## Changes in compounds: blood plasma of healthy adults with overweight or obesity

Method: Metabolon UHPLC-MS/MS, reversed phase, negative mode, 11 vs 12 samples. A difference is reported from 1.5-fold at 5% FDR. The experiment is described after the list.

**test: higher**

| metabolite | factor | same direction in |
| --- | --- | --- |
| N-Palmitoylserine | 2.3× | 9/11 |
| LPS 18:0 (tentative) | 2.3× | 8/11 |
| Taurocholenate sulfate (tentative) | 2.1× | 11/11 |
| Glycocholenic acid sulfate (tentative) | 1.7× | 11/11 |

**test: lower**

| molecule | factor | same direction in |
| --- | --- | --- |
| Palmitoleic acid | 3.9× | 10/11 |
| Glycodeoxycholic acid | 3.5× | 9/11 |
| FA 14:1 | 3.4× | 10/11 |
| FA 18:3 | 3.3× | 11/11 |
| FA 16:2 | 3.2× | 10/11 |
| Stearidonic acid | 3.1× | 11/11 |
| FA 17:1 | 2.9× | 11/11 |
| Glycochenodeoxycholic acid | 2.9× | 8/11 |
| Myristic acid | 2.5× | 11/11 |
| FA 12:1 (tentative) | 2.4× | 11/11 |
| FA 19:1 | 2.4× | 11/11 |
| FA 20:1 | 2.4× | 10/11 |
| FA 14:2 (tentative) | 2.3× | 11/11 |
| Taurochenodeoxycholic acid | 2.3× | 10/11 |
| FA 12:1 | 2.1× | 11/11 |
| Linoleic acid | 2.1× | 11/11 |
| Oleic acid or Vaccenic acid | 2× | 10/11 |
| 3-Hydroxyoleic acid (tentative) | 2× | 11/11 |
| FA 12:0 | 1.9× | 10/11 |
| FA 17:0 | 1.9× | 11/11 |
| FA 20:2 | 1.9× | 11/11 |
| FA 10:1 | 1.8× | 11/11 |
| Glycerol | 1.8× | 10/11 |
| Palmitic acid | 1.7× | 11/11 |
| 3-Hydroxydecanoic acid | 1.7× | 10/11 |
| Deoxycholic acid | 1.6× | 9/11 |
| FA 12:2 (tentative) | 1.6× | 9/11 |
| FA 19:0 | 1.6× | 11/11 |
| Pentadecanoic acid | 1.6× | 11/11 |
| 12,13-DiHOME | 1.6× | 10/11 |
| Dodecanedioic acid | 1.5× | 10/11 |

The comparison: low-dose glucagon infusion 4 h vs before infusion. Healthy adults with overweight or obesity received a continuous intravenous infusion of glucagon at 12.5 ng/kg/min, ramped up over the first 4 hours, and plasma was compared with a sample drawn just before the infusion began. Glucagon is the pancreatic hormone that opposes insulin: it raises hepatic glucose output and drives gluconeogenesis, amino acid breakdown and ketogenesis. The pre-infusion draw was taken after an overnight fast, while the 4-hour draw was the only one not taken in the overnight fasted state.

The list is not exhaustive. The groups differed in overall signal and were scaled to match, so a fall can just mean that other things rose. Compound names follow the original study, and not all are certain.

Free fatty acids of many chain lengths fall together with glycerol, which points to reduced release of fat from adipose tissue. This may partly reflect insulin release stimulated by glucagon. Several conjugated bile acids, including glycodeoxycholic, glycochenodeoxycholic and taurochenodeoxycholic acid, are also lower.